**Tnfrsf11b (Tumor necrosis factor receptor superfamily member 11B), Mus musculus**

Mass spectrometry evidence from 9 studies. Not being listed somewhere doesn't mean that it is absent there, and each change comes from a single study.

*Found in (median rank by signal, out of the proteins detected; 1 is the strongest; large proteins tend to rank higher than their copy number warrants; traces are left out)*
• nucleus pulposus [rank 420 of 4300 (1 study)]
• calvarial osteoblasts [rank 3100 of 4800 (1 study)]

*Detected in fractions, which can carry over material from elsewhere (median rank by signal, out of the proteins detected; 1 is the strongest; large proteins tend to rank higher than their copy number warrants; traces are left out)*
• 9091 pancreatic cancer cells, culture medium [rank 670 of 2700 (1 study)]

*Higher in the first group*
• aorta of Ldlr-deficient mice; high-fat diet vs regular chow diet, 6 months: 3.6× (n=4)
• superior mesenteric artery of 14-week-old mice; smooth muscle-specific LRP1 knockout vs wild type: quantified only in LRP1 knockout (n=4)

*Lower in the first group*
• in vitro activated cytotoxic T lymphocytes from mouse, maintained in IL-2; Usp30 knockout vs wild type, both restimulated with anti-CD3 for 4.5 h: quantified only in WT TCR 4.5 h (n=4)
• in vitro activated cytotoxic T lymphocytes from mouse, maintained in IL-2; cycloheximide vs none, during 4.5 h anti-CD3 restimulation, wild type: quantified only in WT TCR 4.5 h (n=4)
• cultured mouse keratinocytes co-cultured with dermal fibroblasts; Foxn1 overexpression vs GFP control, both in hypoxia: 2×
• allograft tumors of mouse melanoma cells grown in C57BL/6 mice; Ndufs4 knockout vs non-targeting control: 2× (n=4)
• conditioned medium of cultured pancreatic cancer cells derived from KPCP mouse tumors; BB94 vs DMSO: 1.8× (n=3)